# Proteome of the diatom Phaeodactylum tricornutum grown across iron levels and a light-dark cycle [1-251 of 1507]

The marine diatom Phaeodactylum tricornutum was kept in steady-state semi-continuous cultures under a 12 h light to 12 h dark cycle at low, intermediate or iron-replete levels of dissolved inorganic iron, and sampled every four hours. The samples were tagged with isobaric labels and measured together, so this page describes the combined protein content of cells from all iron levels and times of day. Iron limits diatom growth in much of the ocean and affects the iron-rich photosynthetic machinery in particular.

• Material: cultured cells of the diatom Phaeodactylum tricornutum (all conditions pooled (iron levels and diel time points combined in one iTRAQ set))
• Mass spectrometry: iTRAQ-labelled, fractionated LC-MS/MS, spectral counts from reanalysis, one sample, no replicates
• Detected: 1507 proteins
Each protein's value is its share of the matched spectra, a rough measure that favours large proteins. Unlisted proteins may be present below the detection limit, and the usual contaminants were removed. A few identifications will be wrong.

• rbcL, Ribulose bisphosphate carboxylase large chain [E9PAI6]	2.3%
• FCPD, Fucoxanthin-chlorophyll a-c binding protein D, chloroplastic [Q08587]	1.5%
• atpB, ATP synthase subunit beta, chloroplastic [A0A6B9XNB4]	1.2%
• PGK1, Phosphoglycerate kinase [Q9M7P7]	1.1%
• GapC1, Glyceraldehyde-3-phosphate dehydrogenase [Q9M7R4]	0.75%
• tufA, Elongation factor Tu, chloroplastic [A0A6B9XR15]	0.69%
• A0A8J9S4A4, ATP synthase subunit alpha	0.68%
• atpA, ATP synthase subunit alpha, chloroplastic [A0A6B9XQY0]	0.65%
• PTTT1_LOCUS19544, ADP/ATP translocase [A0A8J9X2W8]	0.64%
• Q5DK78, Heat shock protein 90	0.61%
• Q41074, BiP	0.6%
• PTTT1_LOCUS22685, Actin [A0A8J9X3W5]	0.59%
• PTTT1_LOCUS46362, Transketolase [A0A8J9SVE5]	0.53%
• rbcS, Multifunctional fusion protein [A0A6B9XNC0]	0.52%
• PTTT1_LOCUS50574, Protein fucoxanthin chlorophyll a/c protein [A0A8J9X892]	0.5%
• psbB, Photosystem II CP47 reaction center protein [A0A6B9XNA4]	0.45%
• PTTT1_LOCUS10886, Tr-type G domain-containing protein [A0A8J9X1A3]	0.44%
• clpC, ATP-dependent clp protease ATP-binding subunit [A0A6B9XNB8]	0.43%
• PTTT1_LOCUS35102, Flavodoxin-like domain-containing protein [A0A8J9X989]	0.43%
• PTTT1_LOCUS39312, Uncharacterized protein [A0A8J9TIT4]	0.42%
• PTTT1_LOCUS37578, Uncharacterized protein [A0A8J9SBM9]	0.41%
• Q5G928, Tubulin beta chain	0.4%
• PTTT1_LOCUS28968, Protein fucoxanthin chlorophyll a/c protein [A0A8J9X526]	0.4%
• PTTT1_LOCUS22645, Protein fucoxanthin chlorophyll a/c protein [A0A8J9S671]	0.39%
• Q5EUA2, Elongation factor 1 alpha	0.39%
• PTTT1_LOCUS37588, Uncharacterized protein [A0A8J9X4X0]	0.38%
• PTTT1_LOCUS48899, 40S ribosomal protein S3 [A0A8J9X6S6]	0.38%
• PTTT1_LOCUS9729, Pyridine nucleotide-disulfide oxidoreductase domain-containing protein 1 [A0A8J9TG59]	0.36%
• PTTT1_LOCUS36965, Heat shock protein 90 [A0A8J9SS28]	0.35%
• PTTT1_LOCUS53514, Histone H2B [A0A8J9X8R4]	0.34%
• PTTT1_LOCUS25626, Ribosomal protein [A0A8J9X2Z5]	0.34%
• TPI-GapC3, Triosephosphate isomerase/glyceraldehyde-3-phosphate dehydrogenase [Q9LE93]	0.34%
• PTTT1_LOCUS9835, glutamate-1-semialdehyde 2,1-aminomutase [A0A8J9S1V9]	0.33%
• ATPC, ATP synthase gamma chain, chloroplastic [Q41075]	0.33%
• dnaK, Chaperone protein DnaK [A0A6B9XPG6]	0.33%
• PTTT1_LOCUS16988, Large ribosomal subunit protein uL10-like insertion domain-containing protein [A0A8J9X1H6]	0.33%
• PTTT1_LOCUS32961, Fructose-bisphosphate aldolase [A0A8J9TRB0]	0.32%
• PTTT1_LOCUS29513, Small ribosomal subunit protein uS4 N-terminal domain-containing protein [A0A8J9X856]	0.32%
• PTTT1_LOCUS50395, Small ribosomal subunit protein uS5 [A0A8J9TYP1]	0.31%
• cbbX, Rubisco expression protein [A0A6B9XT36]	0.31%
• PTTT1_LOCUS7083, Argininosuccinate synthase [A0A8J9SPG7]	0.29%
• groEL, Chaperonin GroEL, chloroplastic [A0A6B9XQZ3]	0.29%
• Q5EZ46, Nitrate reductase	0.28%
• rpl12, Large ribosomal subunit protein bL12c [A0A6B9XT63]	0.28%
• PTTT1_LOCUS14919, Uncharacterized protein [A0A8J9T9T7]	0.27%
• PsbO, Oxygen-evolving enhancer protein 1 [Q84XB9]	0.27%
• PTTT1_LOCUS9686, H(+)-transporting two-sector ATPase [A0A8J9X105]	0.26%
• PTTT1_LOCUS19455, Carbamoyl-phosphate synthase (glutamine-hydrolyzing) [A0A8J9TBH4]	0.26%
• PTTT1_LOCUS269, phosphoserine transaminase [A0A8J9WZU8]	0.26%
• Q5G916, Tubulin alpha chain	0.26%
• PTTT1_LOCUS43426, Protein fucoxanthin chlorophyll a/c protein [A0A8J9X5X0]	0.26%
• PTTT1_LOCUS1495, Geranylgeranyl diphosphate reductase, chloroplastic [A0A8J9T4A5]	0.25%
• PTTT1_LOCUS3338, Molecular chaperone DnaK [A0A8J9T522]	0.25%
• PTTT1_LOCUS2480, SET domain-containing protein [A0A8J9RY90]	0.25%
• PTTT1_LOCUS47326, Mitochondrial phosphate carrier protein [A0A8J9SF90]	0.25%
• GapC2, Glyceraldehyde-3-phosphate dehydrogenase [Q9M7R3]	0.24%
• PTTT1_LOCUS22223, 14-3-3 domain-containing protein [A0A8J9X2B9]	0.24%
• CA, Carbonic anhydrase [Q945G8]	0.24%
• PTTT1_LOCUS15334, Uncharacterized protein [A0A8J9T9Z0]	0.24%
• ftsH, ATP-dependent zinc metalloprotease FtsH [A0A6B9XNC3]	0.24%
• PTTT1_LOCUS22731, isoleucine--tRNA ligase [A0A8J9X4S7]	0.24%
• chlI, Mg-protoporphyrin IX chelatase [A0A6B9XTZ5]	0.23%
• U5TS58, Long-chain acyl-CoA synthetase 4	0.23%
• PTTT1_LOCUS3339, Heat shock protein 70 [A0A8J9X113]	0.23%
• PTTT1_LOCUS10776, Uncharacterized protein [A0A8J9S4S7]	0.23%
• PTTT1_LOCUS44092, Serine hydroxymethyltransferase [A0A8J9TKJ8]	0.23%
• ptpepc2, phosphoenolpyruvate carboxylase [F1SXA2]	0.22%
• PTTT1_LOCUS31485, Ras-related protein Rab-1 [A0A8J9SAD2]	0.22%
• PTTT1_LOCUS9473, Uncharacterized protein [A0A8J9SXT2]	0.22%
• PTTT1_LOCUS39300, Uncharacterized protein [A0A8J9SEX7]	0.22%
• PTTT1_LOCUS16091, Clathrin heavy chain linker core motif domain-containing protein [A0A8J9S407]	0.21%
• PTTT1_LOCUS46706, ATP synthase subunit O, mitochondrial [A0A8J9SHL9]	0.21%
• PTTT1_LOCUS13892, Ferredoxin--nitrite reductase, chloroplastic [A0A8J9SIH4]	0.21%
• PTTT1_LOCUS23247, 60S ribosomal protein L7 [A0A8J9T5X0]	0.21%
• petA, Cytochrome f [A0A6B9XSD3]	0.2%
• PTTT1_LOCUS21198, Phosphoglycerate kinase [A0A8J9S5R0]	0.2%
• PK3, Pyruvate kinase [Q2TSW8]	0.2%
• PK4, Pyruvate kinase [Q2TSW7]	0.2%
• PTTT1_LOCUS10508, Transketolase-like pyrimidine-binding domain-containing protein [A0A8J9SH34]	0.2%
• PTTT1_LOCUS44432, RNA helicase [A0A8J9X627]	0.19%
• PTTT1_LOCUS14136, 60S ribosomal protein L18a [A0A8J9T2G5]	0.19%
• PTTT1_LOCUS2792, Large ribosomal subunit protein uL18 C-terminal eukaryotes domain-containing protein [A0A8J9RYD6]	0.19%
• PTTT1_LOCUS48436, Acyl-CoA dehydrogenase/oxidase N-terminal domain-containing protein [A0A8J9SFM7]	0.18%
• FCPE, Fucoxanthin-chlorophyll a-c binding protein E, chloroplastic [Q41093]	0.18%
• PTTT1_LOCUS43523, UDP-glucose 6-dehydrogenase [A0A8J9SGH1]	0.18%
• PTTT1_LOCUS47036, FMN hydroxy acid dehydrogenase domain-containing protein [A0A8J9SF58]	0.17%
• PTTT1_LOCUS7228, Transaldolase [A0A8J9X1Q8]	0.17%
• PTTT1_LOCUS43166, Heat shock protein 90 [A0A8J9X8K3]	0.17%
• PTTT1_LOCUS29181, 60 kDa chaperonin [A0A8J9X3L6]	0.17%
• PTTT1_LOCUS40659, Helicase ATP-binding domain-containing protein [A0A8J9X5G1]	0.17%
• PTTT1_LOCUS46377, Demethylmenaquinone methyltransferase [A0A8J9T519]	0.17%
• U5TUL9, Long-chain acyl-CoA synthetase 1	0.17%
• PTTT1_LOCUS18237, 60S ribosomal protein L12 [A0A8J9TB18]	0.17%
• PK1, Pyruvate kinase [Q2TSX0]	0.17%
• PGK2, Phosphoglycerate kinase [Q9LLY5]	0.17%
• PK2, Pyruvate kinase [Q2TSW9]	0.17%
• PTTT1_LOCUS29762, NAD-dependent epimerase/dehydratase domain-containing protein [A0A8J9TFB8]	0.17%
• PTTT1_LOCUS54000, Histone H4 [A0A8J9T7T8]	0.17%
• PTTT1_LOCUS3640, Uncharacterized protein [A0A8J9X0G5]	0.16%
• PTTT1_LOCUS20560, 60S ribosomal protein L13 [A0A8J9X4C2]	0.16%
• PTTT1_LOCUS38506, phosphoglycerate dehydrogenase [A0A8J9SD13]	0.16%
• rps8, Small ribosomal subunit protein uS8c [A0A6B9XNE4]	0.16%
• PTTT1_LOCUS51607, 40S ribosomal protein S17 [A0A8J9X8E5]	0.16%
• PTTT1_LOCUS44945, Gamma-coat protein [A0A8J9T4H5]	0.16%
• Tpt1, Phosphoenolpyruvate/phosphate translocator [Q84XB7]	0.16%
• PTTT1_LOCUS12891, Uncharacterized protein [A0A8J9S1Z5]	0.16%
• PTTT1_LOCUS30580, Uncharacterized protein [A0A8J9X5B4]	0.16%
• GapC4, Glyceraldehyde-3-phosphate dehydrogenase [Q2TSX2]	0.16%
• C6JVY6, Myosin D	0.16%
• PTTT1_LOCUS926, Thioredoxin domain-containing protein [A0A8J9T430]	0.15%
• PTTT1_LOCUS16744, ABC transporter domain-containing protein [A0A8J9X2W3]	0.15%
• PTTT1_LOCUS32699, biotin carboxylase [A0A8J9T785]	0.15%
• PTTT1_LOCUS1307, Small ribosomal subunit protein uS15 N-terminal domain-containing protein [A0A8J9SX59]	0.15%
• PTTT1_LOCUS7106, 60S ribosomal protein L8 [A0A8J9X1P9]	0.15%
• PTTT1_LOCUS14259, eIF3a PCI domain-containing protein [A0A8J9S3E1]	0.15%
• GPI, Glucose-6-phosphate isomerase [A5XB29]	0.15%
• PTTT1_LOCUS52134, Cytosol aminopeptidase domain-containing protein [A0A8J9XCY1]	0.15%
• PTTT1_LOCUS40327, 40S ribosomal protein S19 [A0A8J9X714]	0.15%
• FbaC1, fructose-bisphosphate aldolase [Q84XB5]	0.15%
• PTTT1_LOCUS39335, Uncharacterized protein [A0A8J9X6U3]	0.15%
• rpl3, Large ribosomal subunit protein uL3c [A0A6B9XN96]	0.15%
• PTTT1_LOCUS37933, enoyl-CoA hydratase [A0A8J9SSE8]	0.15%
• PTTT1_LOCUS62, AAA+ ATPase domain-containing protein [A0A8J9X0E9]	0.15%
• atpD, ATP synthase subunit delta, chloroplastic [A0A6B9XT93]	0.15%
• PTTT1_LOCUS33164, Small ribosomal subunit protein uS10 domain-containing protein [A0A8J9X5R5]	0.15%
• PTTT1_LOCUS28402, Enoyl-[acyl-carrier-protein] reductase (NADH) [A0A8J9S8F9]	0.15%
• PTTT1_LOCUS21044, Rab GDP dissociation inhibitor [A0A8J9S678]	0.15%
• PTTT1_LOCUS23187, pyridoxal 5'-phosphate synthase (glutamine hydrolyzing) [A0A8J9S9A2]	0.15%
• psbC, Photosystem II CP43 reaction center protein [A0A6B9XQU0]	0.14%
• PTTT1_LOCUS41520, 60S ribosomal protein L10 [A0A8J9TUZ2]	0.14%
• rpl1, Large ribosomal subunit protein uL1c [A0A6B9XQV8]	0.14%
• PTTT1_LOCUS54484, Porphobilinogen deaminase, chloroplastic [A0A8J9TGU4]	0.14%
• psaA, Photosystem I P700 chlorophyll a apoprotein A1 [A0A6B9XT60]	0.14%
• PTTT1_LOCUS12272, Amine oxidase [A0A8J9X259]	0.14%
• PTTT1_LOCUS17325, Uncharacterized protein [A0A8J9X3R6]	0.14%
• PTTT1_LOCUS12726, Uncharacterized protein [A0A8J9S1X8]	0.14%
• PTTT1_LOCUS46281, 60S ribosomal protein L6 [A0A8J9TCI9]	0.14%
• rpl4, Large ribosomal subunit protein uL4c [A0A6B9XSH5]	0.14%
• PTTT1_LOCUS23297, Prohibitin [A0A8J9S9C4]	0.14%
• PTTT1_LOCUS2344, oligopeptidase A [A0A8J9RZ95]	0.14%
• PTTT1_LOCUS6303, NAD-dependent epimerase/dehydratase domain-containing protein [A0A8J9S0J9]	0.14%
• PTTT1_LOCUS25062, 40S ribosomal protein SA [A0A8J9T479]	0.13%
• PTTT1_LOCUS36944, 40S ribosomal protein S7 [A0A8J9T8U1]	0.13%
• PTTT1_LOCUS54845, Histone H2A [A0A8J9X9J9]	0.13%
• PTTT1_LOCUS25615, Histone H3 [A0A8J9S7E1]	0.13%
• PTTT1_LOCUS7629, NmrA-like domain-containing protein [A0A8J9S3J2]	0.13%
• rpl2, Large ribosomal subunit protein uL2c [A0A6B9XR04]	0.13%
• PTTT1_LOCUS31673, Methionine synthase [A0A8J9X531]	0.13%
• PTTT1_LOCUS53439, T-complex protein 1 subunit alpha [A0A8J9X7J5]	0.13%
• PTTT1_LOCUS7921, aspartate--tRNA ligase [A0A8J9TF93]	0.13%
• PTTT1_LOCUS36410, Large ribosomal subunit protein uL15/eL18 domain-containing protein [A0A8J9SA13]	0.13%
• PTTT1_LOCUS8987, Photosystem II Psb31 protein domain-containing protein [A0A8J9SXJ5]	0.13%
• PTTT1_LOCUS25310, Eukaryotic translation initiation factor 3 subunit M [A0A8J9S7X9]	0.13%
• PTTT1_LOCUS40653, Photosynthesis system II assembly factor Ycf48/Hcf136-like domain-containing protein [A0A8J9SFF9]	0.13%
• U5TRJ3, Long-chain acyl-CoA synthetase 3	0.13%
• PTTT1_LOCUS17549, Uncharacterized protein [A0A8J9X3T6]	0.13%
• C6JVY2, Myosin 29	0.13%
• psaD, Photosystem I reaction center subunit II [A0A6B9XSC4]	0.13%
• PTTT1_LOCUS7549, 60S ribosomal protein L21 [A0A8J9S110]	0.12%
• PTTT1_LOCUS45614, Large ribosomal subunit protein eL14 domain-containing protein [A0A8J9SEM6]	0.12%
• PTTT1_LOCUS26943, GDP-mannose 4,6-dehydratase [A0A8J9T515]	0.12%
• PTTT1_LOCUS11719, CRAL-TRIO domain-containing protein [A0A8J9X0J1]	0.12%
• PTTT1_LOCUS12853, Adenylate kinase active site lid domain-containing protein [A0A8J9T915]	0.12%
• PTTT1_LOCUS44624, UBC core domain-containing protein [A0A8J9TW90]	0.12%
• PTTT1_LOCUS12444, RNA helicase [A0A8J9X0P2]	0.12%
• PTTT1_LOCUS46617, 2-isopropylmalate synthase [A0A8J9SG73]	0.12%
• PTTT1_LOCUS16897, Protein fucoxanthin chlorophyll a/c protein [A0A8J9S4P9]	0.12%
• PTTT1_LOCUS43876, Annexin [A0A8J9TVY7]	0.12%
• PTTT1_LOCUS15412, Glutamine synthetase [A0A8J9X178]	0.12%
• rpl23, Large ribosomal subunit protein uL23c [A0A6B9XTC0]	0.12%
• PTTT1_LOCUS48196, Nitrate/nitrite transporter [A0A8J9X9F9]	0.12%
• PTTT1_LOCUS40471, Glutathione S-transferase [A0A8J9XAF6]	0.12%
• FCPB, Fucoxanthin-chlorophyll a-c binding protein B, chloroplastic [Q08585]	0.12%
• nad11-b, NADH dehydrogenase subunit 11 [F1DGQ3]	0.12%
• PTTT1_LOCUS478, Cathepsin propeptide inhibitor domain-containing protein [A0A8J9SWT6]	0.12%
• PTTT1_LOCUS28640, Adenylosuccinate lyase [A0A8J9S8I6]	0.12%
• PTTT1_LOCUS53946, AAA+ ATPase domain-containing protein [A0A8J9X8U7]	0.12%
• PTTT1_LOCUS33336, malate dehydrogenase [A0A8J9SQU9]	0.12%
• PTTT1_LOCUS3400, 3-isopropylmalate dehydratase [A0A8J9RZE3]	0.12%
• PTTT1_LOCUS41998, Uncharacterized protein [A0A8J9SC95]	0.12%
• PTTT1_LOCUS48742, 60S ribosomal protein L34 [A0A8J9SEQ3]	0.12%
• PTTT1_LOCUS44588, Ribosomal eL28/Mak16 domain-containing protein [A0A8J9SD54]	0.12%
• Q5WQL9, phosphopyruvate hydratase	0.12%
• PTTT1_LOCUS37370, V-SNARE coiled-coil homology domain-containing protein [A0A8J9X618]	0.12%
• PTTT1_LOCUS1265, Uncharacterized protein [A0A8J9X013]	0.12%
• PTTT1_LOCUS53234, Mitochondrial carrier [A0A8J9X8P5]	0.12%
• rpl19, Large ribosomal subunit protein bL19c [A0A6B9XPC9]	0.12%
• PTTT1_LOCUS3759, Serine hydroxymethyltransferase [A0A8J9SY72]	0.12%
• psbA, Photosystem II protein D1 [Q5D706]	0.11%
• PTTT1_LOCUS53781, 6-phosphogluconate dehydrogenase, decarboxylating [A0A8J9TGI3]	0.11%
• PTTT1_LOCUS29182, Uncharacterized protein [A0A8J9TF49]	0.11%
• PTTT1_LOCUS14719, Alanine--tRNA ligase [A0A8J9T9Q1]	0.11%
• psbV, Photosystem II extrinsic protein V [A0A6B9XQV3]	0.11%
• PTTT1_LOCUS27488, AAA+ ATPase domain-containing protein [A0A8J9T7K3]	0.11%
• ycf39, NmrA-like domain-containing protein [A0A6B9XSA1]	0.11%
• PTTT1_LOCUS24079, ENTH domain-containing protein [A0A8J9S9L4]	0.11%
• rps18, Small ribosomal subunit protein bS18c [A0A6B9XTA8]	0.11%
• rps5, Small ribosomal subunit protein uS5c [A0A6B9XU91]	0.11%
• rpl5, Large ribosomal subunit protein uL5c [A0A6B9XR10]	0.11%
• PTTT1_LOCUS52891, Uncharacterized protein [A0A8J9XAA0]	0.11%
• PTTT1_LOCUS29225, 40S ribosomal protein S23 [A0A8J9S7H6]	0.11%
• rpoB, DNA-directed RNA polymerase subunit beta [A0A6B9XPD7]	0.11%
• ptpepc1, phosphoenolpyruvate carboxylase [F1SXA1]	0.11%
• PTTT1_LOCUS22019, Uncharacterized protein [A0A8J9T2V9]	0.11%
• PTTT1_LOCUS668, p-aminobenzoic acid synthase [A0A8J9WYB4]	0.11%
• HDS, 4-hydroxy-3-methylbut-2-en-1-yl diphosphate synthase (ferredoxin), chloroplastic [B6DX96]	0.11%
• rpl21, Large ribosomal subunit protein bL21c [A0A6B9XSM3]	0.11%
• PTTT1_LOCUS3118, Uncharacterized protein [A0A8J9TDB0]	0.11%
• PTTT1_LOCUS20354, Large ribosomal subunit protein eL22 [A0A8J9S5Z7]	0.11%
• PTTT1_LOCUS45069, threonine--tRNA ligase [A0A8J9SDB7]	0.11%
• PTTT1_LOCUS53780, phosphogluconate dehydrogenase (NADP(+)-dependent, decarboxylating) [A0A8J9T7Q1]	0.11%
• PTTT1_LOCUS1845, 40S ribosomal protein S8 [A0A8J9SD94]	0.11%
• pet J, Cytochrome c-553 [Q8GTB5]	0.11%
• PTTT1_LOCUS35027, Agmatinase [A0A8J9X984]	0.11%
• ptpepck, phosphoenolpyruvate carboxykinase (ATP) [F1SXA3]	0.11%
• PTTT1_LOCUS21733, 50S ribosomal protein L10 [A0A8J9X294]	0.11%
• PTTT1_LOCUS40131, Ancillary SecYEG translocon subunit/Cell division coordinator CpoB TPR domain-containing protein [A0A8J9SBI4]	0.11%
• rps7, Small ribosomal subunit protein uS7c [A0A6B9XU97]	0.11%
• PTTT1_LOCUS22169, Uncharacterized protein [A0A8J9X2B5]	0.1%
• PTTT1_LOCUS33023, Histidine--tRNA ligase, cytoplasmic [A0A8J9T006]	0.1%
• PTTT1_LOCUS54, AAA+ ATPase domain-containing protein [A0A8J9WY71]	0.1%
• PTTT1_LOCUS40310, 60S ribosomal protein L32 [A0A8J9X6K8]	0.1%
• EF-Ts, Multifunctional fusion protein [E9PAI7]	0.1%
• PTTT1_LOCUS14250, Uncharacterized protein [A0A8J9S3Q2]	0.1%
• PTTT1_LOCUS47273, leucine--tRNA ligase [A0A8J9XBW5]	0.095%
• PTTT1_LOCUS36602, peptidylprolyl isomerase [A0A8J9X4R7]	0.095%
• PTTT1_LOCUS45594, GYF domain-containing protein [A0A8J9SV53]	0.095%
• PTTT1_LOCUS5168, Large ribosomal subunit protein uL15/eL18 domain-containing protein [A0A8J9WZ82]	0.095%
• PTTT1_LOCUS20195, Ubiquitin-like domain-containing protein [A0A8J9TBQ2]	0.095%
• PTTT1_LOCUS20717, CCT-beta [A0A8J9S5J9]	0.095%
• atpG, ATP synthase subunit b', chloroplastic [A0A6B9XN76]	0.095%
• PTTT1_LOCUS8415, Uncharacterized protein [A0A8J9SQ22]	0.095%
• PTTT1_LOCUS22837, Uncharacterized protein [A0A8J9S6A1]	0.095%
• rps13, Small ribosomal subunit protein uS13c [A0A6B9XNB1]	0.095%
• psbD, Photosystem II D2 protein [A0A6B9XN97]	0.095%
• PTTT1_LOCUS55209, 60S ribosomal protein L35 [A0A8J9SYQ6]	0.095%
• PTTT1_LOCUS48903, KOW domain-containing protein [A0A8J9TMB3]	0.095%
• PTTT1_LOCUS54083, glycine--tRNA ligase [A0A8J9SY75]	0.095%
• PTTT1_LOCUS6540, glucose-6-phosphate dehydrogenase (NADP(+)) [A0A8J9SF51]	0.095%
• PTTT1_LOCUS54765, Homoserine dehydrogenase [A0A8J9TFZ9]	0.089%
• PTTT1_LOCUS765, Uncharacterized protein [A0A8J9WZ54]	0.089%
• PTTT1_LOCUS32533, 50S ribosomal protein L5, chloroplastic [A0A8J9SAR4]	0.089%
• PTTT1_LOCUS31397, NAD(P)-binding domain-containing protein [A0A8J9SAC1]	0.089%
• PTTT1_LOCUS5746, acetylglutamate kinase [A0A8J9S0A4]	0.089%
• PTTT1_LOCUS35120, Nodulation protein E [A0A8J9SRF5]	0.089%
• PTTT1_LOCUS38419, Coronin [A0A8J9SC02]	0.089%
• PTTT1_LOCUS7394, 40S ribosomal protein S25 [A0A8J9X164]	0.089%
• PTTT1_LOCUS31126, 5-oxoprolinase [A0A8J9SC64]	0.089%
• PTTT1_LOCUS47237, Uncharacterized protein [A0A8J9TLQ0]	0.089%
• PTTT1_LOCUS27385, Uncharacterized protein [A0A8J9X7Q4]	0.089%
• PTTT1_LOCUS38925, Uncharacterized protein [A0A8J9SSS8]	0.089%

Photosynthesis and carbon fixation dominate the top of the list: Rubisco large chain, several fucoxanthin-chlorophyll a/c binding proteins, and the chloroplast ATP synthase, with chloroplast elongation factor Tu and the chaperones ClpC, GroEL and DnaK also ranking high. Nitrate reductase appears alongside argininosuccinate synthase and carbamoyl-phosphate synthase, in line with nitrate assimilation and the urea cycle that diatoms carry. Values are shares of spectral counts in a single pooled sample, not amounts, and cannot be compared between iron levels or times of day.